Pseudomonas aeruginosa PA2986 (Lipoprotein-releasing ABC transporter permease subunit) [Q9HZL8]

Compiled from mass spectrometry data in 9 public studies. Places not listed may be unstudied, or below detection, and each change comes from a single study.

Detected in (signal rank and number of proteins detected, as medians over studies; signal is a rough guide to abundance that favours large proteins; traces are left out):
* cultured cells (Pseudomonas aeruginosa with Pseudomonas phage WCHPA-P1)  no. 580 of 3400 (1 study)
* cultured cells  no. 1600 of 3300 (7 studies, 1200 to 2000)
* cultured cells (Pseudomonas aeruginosa with Pseudomonas phage phiKZ)  no. 1700 of 3000 (2 studies, 1600 to 1800)
* intracellular in epithelial cells (Pseudomonas aeruginosa with Homo sapiens)  no. 2900 of 4200 (1 study)

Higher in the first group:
* Pseudomonas aeruginosa clinical isolate LESB58 grown in cation-adjusted Mueller-Hinton broth; carbenicillin (4 h) vs untreated 4 h control: 3-fold (n=4)